# Os01g0251100 Os01g0251100 protein, Oryza sativa

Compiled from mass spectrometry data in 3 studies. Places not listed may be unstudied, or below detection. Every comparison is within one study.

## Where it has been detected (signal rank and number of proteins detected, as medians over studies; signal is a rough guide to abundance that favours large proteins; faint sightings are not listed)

* cultured cells: rank 1200 of 1900 (1 study)
* shoot: rank 3000 of 4300 (1 study)
* seed: rank 4200 of 6000 (1 study)

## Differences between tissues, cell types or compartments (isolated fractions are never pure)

* seed vs leaf [Oryza sativa]: 2.1× lower (n=3)